Title: Whole-cell proteome of uninduced T-REx-293 human cells with an inducible PLIN2 construct [1-372 of 8930]

These HEK293-derived T-REx-293 cells contain a doxycycline-inducible, strep-HA-tagged copy of perilipin 2 (PLIN2). PLIN2 is a widely expressed protein that coats lipid droplets. Without doxycycline the transgene stays repressed, so this sample shows the baseline cellular proteome. Proteins were extracted from whole cells and quantified label-free by DIA mass spectrometry.

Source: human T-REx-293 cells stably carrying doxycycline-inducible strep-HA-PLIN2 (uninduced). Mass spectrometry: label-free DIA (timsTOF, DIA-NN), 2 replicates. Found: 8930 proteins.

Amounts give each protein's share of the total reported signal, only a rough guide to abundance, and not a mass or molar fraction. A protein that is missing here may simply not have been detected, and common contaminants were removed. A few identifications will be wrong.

LDHB (L-lactate dehydrogenase B chain): 0.33%; H2AX/H2AC21 (Histone H2AX): 0.32%; POTEI/ACTB/ACTG2/… (POTE ankyrin domain family member I): 0.32%; TRAP1 (Heat shock protein 75 kDa, mitochondrial): 0.3%; TUBA1C (Tubulin alpha-1C chain): 0.29%; EEF1A2 (Elongation factor 1-alpha 2): 0.27%; CKB (Creatine kinase B-type): 0.27%; HNRNPK (Heterogeneous nuclear ribonucleoprotein K): 0.26%; RPS16 (Small ribosomal subunit protein uS9): 0.26%; HNRNPA2B1 (Heterogeneous nuclear ribonucleoproteins A2/B1): 0.25%; VIM (Vimentin): 0.25%; H3-3A/H3-7 (Histone H3.3): 0.24%; PRDX6 (Peroxiredoxin-6): 0.24%; ENO1 (Alpha-enolase): 0.23%; HNRNPC (Heterogeneous nuclear ribonucleoproteins C1/C2): 0.23%; H1-4/H1-3/H1-2 (Histone H1.4): 0.23%; H2BC5/H2BC1 (Histone H2B type 1-D): 0.23%; LDHA (L-lactate dehydrogenase A chain): 0.23%.
DDX39A/DDX39B (ATP-dependent RNA helicase DDX39A): 0.23%; HNRNPU (Heterogeneous nuclear ribonucleoprotein U): 0.23%; H4C1 (Histone H4): 0.23%; HSPA1A/HSPA1B (Heat shock 70 kDa protein 1A): 0.23%; RAN (GTP-binding nuclear protein Ran): 0.23%; PPIA (Peptidyl-prolyl cis-trans isomerase A): 0.22%; ALDOA (Fructose-bisphosphate aldolase A): 0.22%; NPM1 (Nucleophosmin): 0.22%; HSPA9 (Stress-70 protein, mitochondrial): 0.22%; RPL9 (Large ribosomal subunit protein uL6): 0.22%; HSPE1 (10 kDa heat shock protein, mitochondrial): 0.21%; C1QBP (Complement component 1 Q subcomponent-binding protein, mitochondrial): 0.21%; HSPD1 (60 kDa heat shock protein, mitochondrial): 0.21%; HSPA8 (Heat shock cognate 71 kDa protein): 0.21%; EEF2 (Elongation factor 2): 0.21%; EEF1A1/EEF1A1P5 (Elongation factor 1-alpha 1): 0.21%; TUBB (Tubulin beta chain): 0.21%; RPS18 (Small ribosomal subunit protein uS13): 0.21%.
HSP90AA1 (Heat shock protein HSP 90-alpha): 0.21%; GAPDH (Glyceraldehyde-3-phosphate dehydrogenase): 0.2%; ATP5F1B (ATP synthase F(1) complex subunit beta, mitochondrial): 0.2%; PGAM1 (Phosphoglycerate mutase 1): 0.2%; ACTB (Actin, cytoplasmic 1): 0.2%; MDH2 (Malate dehydrogenase, mitochondrial): 0.2%; HNRNPM (Heterogeneous nuclear ribonucleoprotein M): 0.2%; RPS14 (Small ribosomal subunit protein uS11): 0.19%; YWHAE (14-3-3 protein epsilon): 0.19%; H2AC21 (Histone H2A type 2-B): 0.19%; SLC25A3 (Solute carrier family 25 member 3): 0.19%; PKM (Pyruvate kinase PKM): 0.18%; TPI1 (Triosephosphate isomerase): 0.18%; HSP90AB1 (Heat shock protein HSP 90-beta): 0.18%; RPS9 (Small ribosomal subunit protein uS4): 0.18%; PGK1 (Phosphoglycerate kinase 1): 0.17%; YBX1 (Y-box-binding protein 1): 0.17%; CCT4 (T-complex protein 1 subunit delta): 0.17%.
RPL13A (Large ribosomal subunit protein uL13): 0.17%; TUBAL3/TUBA4A/TUBA1C/… (Tubulin alpha chain-like 3): 0.17%; PDXDC1 (Pyridoxal-dependent decarboxylase domain-containing protein 1): 0.17%; RPL12 (Large ribosomal subunit protein uL11): 0.17%; HNRNPD (Heterogeneous nuclear ribonucleoprotein D0): 0.17%; RPLP0 (Large ribosomal subunit protein uL10): 0.17%; PTMA (Prothymosin alpha): 0.17%; GLS2 (Glutaminase liver isoform, mitochondrial): 0.16%; NME2P1/NME2 (Putative nucleoside diphosphate kinase): 0.16%; SFPQ (Splicing factor, proline- and glutamine-rich): 0.16%; SOD1 (Superoxide dismutase [Cu-Zn]): 0.16%; RPS8 (Small ribosomal subunit protein eS8): 0.16%; TAGLN2 (Transgelin-2): 0.16%; SNRPB (Small nuclear ribonucleoprotein-associated proteins B and B'): 0.15%; PA2G4 (Proliferation-associated protein 2G4): 0.15%; VDAC1 (Non-selective voltage-gated ion channel VDAC1): 0.15%; RPL13 (Large ribosomal subunit protein eL13): 0.15%; PDIA3 (Protein disulfide-isomerase A3): 0.15%.
RPL6 (Large ribosomal subunit protein eL6): 0.15%; RPS3 (Small ribosomal subunit protein uS3): 0.15%; RPSA (Small ribosomal subunit protein uS2): 0.15%; H2AC7/H2AC20/H2AC6 (Histone H2A type 1-D): 0.15%; RPS20 (Small ribosomal subunit protein uS10): 0.15%; PRDX3 (Thioredoxin-dependent peroxide reductase, mitochondrial): 0.15%; EEF1G (Elongation factor 1-gamma): 0.15%; PFN1 (Profilin-1): 0.15%; HSPA6 (Heat shock 70 kDa protein 6): 0.15%; ATP5F1A (ATP synthase F(1) complex subunit alpha, mitochondrial): 0.15%; SNRPD3 (Small nuclear ribonucleoprotein Sm D3): 0.15%; TUFM (Elongation factor Tu, mitochondrial): 0.15%; DHX9 (ATP-dependent RNA helicase A): 0.15%; RPL4 (Large ribosomal subunit protein uL4): 0.15%; RPL19 (Large ribosomal subunit protein eL19): 0.15%; CLTC (Clathrin heavy chain 1): 0.14%; RPS12 (Small ribosomal subunit protein eS12): 0.14%; GPI (Glucose-6-phosphate isomerase): 0.14%.
RPS6 (Small ribosomal subunit protein eS6): 0.14%; YWHAZ (14-3-3 protein zeta/delta): 0.14%; SERBP1 (SERPINE1 mRNA-binding protein 1): 0.14%; VDAC2 (Non-selective voltage-gated ion channel VDAC2): 0.14%; RPS7 (Small ribosomal subunit protein eS7): 0.14%; AHCY (Adenosylhomocysteinase): 0.14%; RPL15 (Large ribosomal subunit protein eL15): 0.14%; YWHAQ (14-3-3 protein theta): 0.14%; DDX21 (Nucleolar RNA helicase 2): 0.14%; TKT (Transketolase): 0.14%; NME1 (Nucleoside diphosphate kinase A): 0.14%; PEBP1 (Phosphatidylethanolamine-binding protein 1): 0.14%; PRDX1 (Peroxiredoxin-1): 0.14%; PTBP1 (Polypyrimidine tract-binding protein 1): 0.14%; EEF1B2 (Elongation factor 1-beta): 0.14%; PHF6 (PHD finger protein 6): 0.13%; RPLP2 (Large ribosomal subunit protein P2): 0.13%; RPL29 (Large ribosomal subunit protein eL29): 0.13%.
RPL11 (Large ribosomal subunit protein uL5): 0.13%; RPS28 (Small ribosomal subunit protein eS28): 0.13%; HMGN2 (Non-histone chromosomal protein HMG-17): 0.13%; CFL1 (Cofilin-1): 0.13%; HNRNPA1 (Heterogeneous nuclear ribonucleoprotein A1): 0.13%; RPS27/RPS27L (Small ribosomal subunit protein eS27): 0.13%; PHB1 (Prohibitin 1): 0.13%; RPL3 (Large ribosomal subunit protein uL3): 0.13%; GDI2 (Rab GDP dissociation inhibitor beta): 0.13%; RPS23 (Small ribosomal subunit protein uS12): 0.13%; RPS19 (Small ribosomal subunit protein eS19): 0.13%; RPS4X (Small ribosomal subunit protein eS4, X isoform): 0.13%; RPS15A (Small ribosomal subunit protein uS8): 0.13%; RPS13 (Small ribosomal subunit protein uS15): 0.13%; NONO (Non-POU domain-containing octamer-binding protein): 0.13%; NAP1L1 (Nucleosome assembly protein 1-like 1): 0.13%; HNRNPF (Heterogeneous nuclear ribonucleoprotein F): 0.13%; RPS26 (Small ribosomal subunit protein eS26): 0.12%.
SSBP1 (Single-stranded DNA-binding protein, mitochondrial): 0.12%; GLO1 (Lactoylglutathione lyase): 0.12%; PARP1 (Poly [ADP-ribose] polymerase 1): 0.12%; RPL22 (Large ribosomal subunit protein eL22): 0.12%; ACTG2/ACTA1 (Actin, gamma-enteric smooth muscle): 0.12%; RPL7 (Large ribosomal subunit protein uL30): 0.12%; CCT2 (T-complex protein 1 subunit beta): 0.12%; UCHL1 (Ubiquitin carboxyl-terminal hydrolase isozyme L1): 0.12%; HNRNPAB (Heterogeneous nuclear ribonucleoprotein A/B): 0.12%; STMN1 (Stathmin): 0.12%; RPL7A (Large ribosomal subunit protein eL8): 0.12%; HSPA5 (Endoplasmic reticulum chaperone BiP): 0.12%; KPNB1 (Importin subunit beta-1): 0.12%; P4HB (Protein disulfide-isomerase): 0.12%; PPIB (Peptidyl-prolyl cis-trans isomerase B): 0.12%; RPL8 (Large ribosomal subunit protein uL2): 0.12%; NACA (Nascent polypeptide-associated complex subunit alpha, muscle-specific form): 0.12%; CANX (Calnexin): 0.12%.
CCT6B (T-complex protein 1 subunit zeta-2): 0.12%; RPL27 (Large ribosomal subunit protein eL27): 0.12%; H1-2 (Histone H1.2): 0.12%; SNRPGP15/SNRPG (Putative small nuclear ribonucleoprotein G-like protein 15): 0.12%; RPL14 (Large ribosomal subunit protein eL14): 0.12%; RPS24 (Small ribosomal subunit protein eS24): 0.12%; VCP (Transitional endoplasmic reticulum ATPase): 0.12%; RPL18 (Large ribosomal subunit protein eL18): 0.12%; MARCKSL1 (MARCKS-related protein): 0.12%; CCT7 (T-complex protein 1 subunit eta): 0.11%; XRCC5 (X-ray repair cross-complementing protein 5): 0.11%; PHB2 (Prohibitin-2): 0.11%; SET (Protein SET): 0.11%; NCL (Nucleolin): 0.11%; RPL23A (Large ribosomal subunit protein uL23): 0.11%; H3-7 (Histone H3-7): 0.11%; U2AF1 (Splicing factor U2AF 35 kDa subunit): 0.11%; U2AF2 (Splicing factor U2AF 65 kDa subunit): 0.11%.
UBA1 (Ubiquitin-like modifier-activating enzyme 1): 0.11%; HSP90B1 (Endoplasmin): 0.11%; RACK1 (Small ribosomal subunit protein RACK1): 0.11%; SNRPD2 (Small nuclear ribonucleoprotein Sm D2): 0.11%; CCT8 (T-complex protein 1 subunit theta): 0.11%; TRIM28 (Transcription intermediary factor 1-beta): 0.11%; RPL10 (Large ribosomal subunit protein uL16): 0.11%; HMGB1 (High mobility group protein B1): 0.11%; TCP1 (T-complex protein 1 subunit alpha): 0.11%; CALR (Calreticulin): 0.11%; RPL36A/RPL36AL (Large ribosomal subunit protein eL42): 0.11%; SYNCRIP (Heterogeneous nuclear ribonucleoprotein Q): 0.11%; RPS2 (Small ribosomal subunit protein uS5): 0.11%; FBL (rRNA 2'-O-methyltransferase fibrillarin): 0.11%; HNRNPA3 (Heterogeneous nuclear ribonucleoprotein A3): 0.11%; FASN (Fatty acid synthase): 0.11%; STIP1 (Stress-induced-phosphoprotein 1): 0.11%; YWHAB (14-3-3 protein beta/alpha): 0.1%.
ILF2 (Interleukin enhancer-binding factor 2): 0.1%; PDIA6 (Protein disulfide-isomerase A6): 0.1%; CCT6A (T-complex protein 1 subunit zeta): 0.1%; RPS11 (Small ribosomal subunit protein uS17): 0.1%; LMNB1 (Lamin-B1): 0.1%; RBMX/RBMXL1 (RNA-binding motif protein, X chromosome): 0.1%; RPS10 (Small ribosomal subunit protein eS10): 0.1%; PCNA (Proliferating cell nuclear antigen): 0.1%; RPL32 (Large ribosomal subunit protein eL32): 0.1%; ACTN4 (Alpha-actinin-4): 0.1%; SNRNP70 (U1 small nuclear ribonucleoprotein 70 kDa): 0.1%; RPL27A (Large ribosomal subunit protein uL15): 0.1%; SHMT2 (Serine hydroxymethyltransferase, mitochondrial): 0.1%; TXN (Thioredoxin): 0.1%; YBX3 (Y-box-binding protein 3): 0.1%; DDX17 (Probable ATP-dependent RNA helicase DDX17): 0.1%; HNRNPDL (Heterogeneous nuclear ribonucleoprotein D-like): 0.1%; TBC1D15 (TBC1 domain family member 15): 0.1%.
RPL28 (Large ribosomal subunit protein eL28): 0.1%; ARHGDIA (Rho GDP-dissociation inhibitor 1): 0.098%; HNRNPL (Heterogeneous nuclear ribonucleoprotein L): 0.097%; CCT3 (T-complex protein 1 subunit gamma): 0.097%; MATR3 (Matrin-3): 0.096%; RPL17 (Large ribosomal subunit protein uL22): 0.096%; GOT2 (Aspartate aminotransferase, mitochondrial): 0.096%; RPL35A (Large ribosomal subunit protein eL33): 0.096%; EIF4A1 (Eukaryotic initiation factor 4A-I): 0.095%; PRDX2 (Peroxiredoxin-2): 0.095%; SRSF3 (Serine/arginine-rich splicing factor 3): 0.094%; SUB1 (Activated RNA polymerase II transcriptional coactivator p15): 0.094%; SRP14 (Signal recognition particle 14 kDa protein): 0.093%; RPL26/RPL26L1 (Large ribosomal subunit protein uL24): 0.092%; KHSRP (Far upstream element-binding protein 2): 0.092%; RPL23 (Large ribosomal subunit protein uL14): 0.091%; EWSR1 (RNA-binding protein EWS): 0.091%; MDH1 (Malate dehydrogenase, cytoplasmic): 0.091%.
MACROH2A1 (Core histone macro-H2A.1): 0.091%; RPLP1 (Large ribosomal subunit protein P1): 0.091%; SRSF1 (Serine/arginine-rich splicing factor 1): 0.091%; RPL10A (Large ribosomal subunit protein uL1): 0.09%; PDCD5 (Programmed cell death protein 5): 0.09%; ARF5 (ADP-ribosylation factor 5): 0.09%; XRCC6 (X-ray repair cross-complementing protein 6): 0.09%; HNRNPA0 (Heterogeneous nuclear ribonucleoprotein A0): 0.09%; IFT140 (Intraflagellar transport protein 140 homolog): 0.09%; RBMXL2/RBMX/RBMXL1 (RNA-binding motif protein, X-linked-like-2): 0.089%; RPL5 (Large ribosomal subunit protein uL18): 0.089%; KHDRBS1 (KH domain-containing, RNA-binding, signal transduction-associated protein 1): 0.089%; LAMP2 (Lysosome-associated membrane glycoprotein 2): 0.088%; HNRNPR (Heterogeneous nuclear ribonucleoprotein R): 0.088%; RPS25 (Small ribosomal subunit protein eS25): 0.088%; EIF4B (Eukaryotic translation initiation factor 4B): 0.088%; PCBP2 (Poly(rC)-binding protein 2): 0.088%; PCBP1 (Poly(rC)-binding protein 1): 0.088%.
ANXA2 (Annexin A2): 0.088%; ALDH18A1 (Delta-1-pyrroline-5-carboxylate synthase): 0.088%; PSMC3 (26S proteasome regulatory subunit 6A): 0.087%; RPS3A (Small ribosomal subunit protein eS1): 0.087%; KPNA2 (Importin subunit alpha-1): 0.087%; VDAC3 (Non-selective voltage-gated ion channel VDAC3): 0.086%; PPA1 (Inorganic pyrophosphatase): 0.086%; GTPBP4 (GTP-binding protein 4): 0.085%; EIF3C (Eukaryotic translation initiation factor 3 subunit C): 0.084%; ANP32A (Acidic leucine-rich nuclear phosphoprotein 32 family member A): 0.084%; ST13 (Hsc70-interacting protein): 0.084%; ARF3/ARF1 (ADP-ribosylation factor 3): 0.083%; NOP2 (28S rRNA (cytosine(4447)-C(5))-methyltransferase): 0.083%; RPL36 (Large ribosomal subunit protein eL36): 0.083%; RANBP1 (Ran-specific GTPase-activating protein): 0.083%; FKBP4 (Peptidyl-prolyl cis-trans isomerase FKBP4): 0.082%; FAU (Ubiquitin-like FUBI-ribosomal protein eS30 fusion protein): 0.082%; SNU13 (NHP2-like protein 1): 0.081%.
CS (Citrate synthase, mitochondrial): 0.081%; SLC25A5 (ADP/ATP translocase 2): 0.081%; HINT1 (Adenosine 5'-monophosphoramidase HINT1): 0.08%; ILF3 (Interleukin enhancer-binding factor 3): 0.08%; RPS21 (Small ribosomal subunit protein eS21): 0.08%; ANXA5 (Annexin A5): 0.08%; PABPC1/PABPC3 (Polyadenylate-binding protein 1): 0.079%; CDK1 (Cyclin-dependent kinase 1): 0.079%; SNRPF (Small nuclear ribonucleoprotein F): 0.079%; NUDC (Nuclear migration protein nudC): 0.079%; ATP5PB (ATP synthase peripheral stalk subunit b, mitochondrial): 0.079%; DUT (Deoxyuridine 5'-triphosphate nucleotidohydrolase, mitochondrial): 0.079%; NOP58 (Nucleolar protein 58): 0.079%; PHGDH (D-3-phosphoglycerate dehydrogenase): 0.078%; RPL24 (Large ribosomal subunit protein eL24): 0.078%; SF3B1 (Splicing factor 3B subunit 1): 0.078%; RCC2 (Protein RCC2): 0.078%; G3BP1 (Ras GTPase-activating protein-binding protein 1): 0.077%.
PRKDC (DNA-dependent protein kinase catalytic subunit): 0.077%; PFKP (ATP-dependent 6-phosphofructokinase, platelet type): 0.077%; SNRPE (Small nuclear ribonucleoprotein E): 0.077%; RAB11A/RAB11B (Ras-related protein Rab-11A): 0.077%; SSB (Lupus La protein): 0.076%; NASP (Nuclear autoantigenic sperm protein): 0.076%; PCBP3/PCBP1/PCBP2 (Poly(rC)-binding protein 3): 0.076%; RBM8A (RNA-binding protein 8A): 0.076%; GSTO1 (Glutathione S-transferase omega-1): 0.076%; OAT (Ornithine aminotransferase, mitochondrial): 0.076%; EIF3I (Eukaryotic translation initiation factor 3 subunit I): 0.075%; SND1 (Staphylococcal nuclease domain-containing protein 1): 0.075%; ATP5MF (ATP synthase F(0) complex subunit f, mitochondrial): 0.075%; RPL35 (Large ribosomal subunit protein uL29): 0.075%; HMGB2 (High mobility group protein B2): 0.075%; ATP2A2 (Sarcoplasmic/endoplasmic reticulum calcium ATPase 2): 0.075%; MTHFD1 (C-1-tetrahydrofolate synthase, cytoplasmic): 0.074%; DDX3X (ATP-dependent RNA helicase DDX3X): 0.074%.
SLC1A5 (Neutral amino acid transporter B(0)): 0.074%; ALYREF (THO complex subunit 4): 0.074%; KRT8 (Keratin, type II cytoskeletal 8): 0.073%; MYH10 (Myosin-10): 0.073%; CCT5 (T-complex protein 1 subunit epsilon): 0.072%; ERH (Enhancer of rudimentary homolog): 0.072%; SRSF9 (Serine/arginine-rich splicing factor 9): 0.072%; SRSF7 (Serine/arginine-rich splicing factor 7): 0.072%; EIF5A (Eukaryotic translation initiation factor 5A-1): 0.072%; RUVBL1 (RuvB-like 1): 0.072%; BASP1 (Brain acid soluble protein 1): 0.071%; EIF6 (Eukaryotic translation initiation factor 6): 0.07%; CLIC1 (Chloride intracellular channel protein 1): 0.07%; LRRC59 (Leucine-rich repeat-containing protein 59): 0.07%; HNRNPH3 (Heterogeneous nuclear ribonucleoprotein H3): 0.07%; SUMO2 (Small ubiquitin-related modifier 2): 0.07%; SFXN1 (Sideroflexin-1): 0.07%; EIF1AX (Eukaryotic translation initiation factor 1A, X-chromosomal): 0.07%.
MARCKS (Myristoylated alanine-rich C-kinase substrate): 0.069%; SEC61B (Protein transport protein Sec61 subunit beta): 0.069%; ACAT1 (Acetyl-CoA acetyltransferase, mitochondrial): 0.069%; STOML2 (Stomatin-like protein 2, mitochondrial): 0.069%; MCM3 (DNA replication licensing factor MCM3): 0.069%; RPS27A/UBA52 (Ubiquitin-ribosomal protein eS31 fusion protein): 0.069%; TUBB6 (Tubulin beta-6 chain): 0.069%; MRPL12 (Large ribosomal subunit protein bL12m): 0.069%; ELAVL1 (ELAV-like protein 1): 0.069%; ANP32B (Acidic leucine-rich nuclear phosphoprotein 32 family member B): 0.068%; PSMA4 (Proteasome subunit alpha type-4): 0.068%; SNRPB2 (U2 small nuclear ribonucleoprotein B''): 0.068%; APRT (Adenine phosphoribosyltransferase): 0.068%; RBBP4 (Histone-binding protein RBBP4): 0.068%; ACLY (ATP-citrate synthase): 0.067%; SNRPD1 (Small nuclear ribonucleoprotein Sm D1): 0.067%; PGRMC1 (Membrane-associated progesterone receptor component 1): 0.067%; ECHS1 (Enoyl-CoA hydratase, mitochondrial): 0.067%.
ATP1A1 (Sodium/potassium-transporting ATPase subunit alpha-1): 0.066%; ASNS (Asparagine synthetase [glutamine-hydrolyzing]): 0.066%; ATP5F1C (ATP synthase F(1) complex subunit gamma, mitochondrial): 0.066%; DDX5 (Probable ATP-dependent RNA helicase DDX5): 0.066%; SUMO3/SUMO2 (Small ubiquitin-related modifier 3): 0.066%; RPL18A (Large ribosomal subunit protein eL20): 0.065%; SRM (Spermidine synthase): 0.065%; RAB5C (Ras-related protein Rab-5C): 0.065%; RPN1 (Dolichyl-diphosphooligosaccharide--protein glycosyltransferase subunit 1): 0.065%; CAPRIN1 (Caprin-1): 0.065%; SRP72 (Signal recognition particle subunit SRP72): 0.065%; TPM3 (Tropomyosin alpha-3 chain): 0.065%; CLTCL1/CLTC (Clathrin heavy chain 2): 0.064%; CNPY2 (Protein canopy homolog 2): 0.064%; RPL34 (Large ribosomal subunit protein eL34): 0.064%; IGF2BP1 (Insulin-like growth factor 2 mRNA-binding protein 1): 0.064%; YWHAG (14-3-3 protein gamma): 0.064%; HSPA4 (Heat shock 70 kDa protein 4): 0.064%.
RPS5 (Small ribosomal subunit protein uS7): 0.064%; UQCRC2 (Cytochrome b-c1 complex subunit 2, mitochondrial): 0.063%; DDX6 (Probable ATP-dependent RNA helicase DDX6): 0.063%; PGD (6-phosphogluconate dehydrogenase, decarboxylating): 0.063%; HSD17B10 (3-hydroxyacyl-CoA dehydrogenase type-2): 0.063%; EIF3A (Eukaryotic translation initiation factor 3 subunit A): 0.062%; PRDX4 (Peroxiredoxin-4): 0.062%; CSE1L (Exportin-2): 0.062%; RSL1D1 (Ribosomal L1 domain-containing protein 1): 0.062%; AARS2 (Alanine--tRNA ligase, mitochondrial): 0.062%; FLNA (Filamin-A): 0.062%; STRAP (Serine-threonine kinase receptor-associated protein): 0.062%; PSME3 (Proteasome activator complex subunit 3): 0.061%; CYB5R3 (NADH-cytochrome b5 reductase 3): 0.061%; LBR (Delta(14)-sterol reductase LBR): 0.061%; PSMA1 (Proteasome subunit alpha type-1): 0.06%; MYBBP1A (Myb-binding protein 1A): 0.06%; EEF1D (Elongation factor 1-delta): 0.06%.
STMN2 (Stathmin-2): 0.06%; DNAJA1 (DnaJ homolog subfamily A member 1): 0.059%; ATP5F1D (ATP synthase F(1) complex subunit delta, mitochondrial): 0.059%; EIF2S1 (Eukaryotic translation initiation factor 2 subunit 1): 0.059%; PPA2 (Inorganic pyrophosphatase 2, mitochondrial): 0.059%; NOLC1 (Nucleolar and coiled-body phosphoprotein 1): 0.059%; ATP5PO (ATP synthase peripheral stalk subunit OSCP, mitochondrial): 0.058%; SLC3A2 (Amino acid transporter heavy chain SLC3A2): 0.058%; TARDBP (TAR DNA-binding protein 43): 0.058%; HNRNPH1 (Heterogeneous nuclear ribonucleoprotein H): 0.058%; EIF3G (Eukaryotic translation initiation factor 3 subunit G): 0.058%; COX4I1 (Cytochrome c oxidase subunit 4 isoform 1, mitochondrial): 0.058%.

The list is led by housekeeping proteins: lactate dehydrogenase B, histones, actin and tubulin, heat shock proteins and translation elongation factors. Mitochondrial chaperones such as TRAP1, HSPD1 and HSPE1 also rank high, consistent with the active mitochondria of HEK293 cells.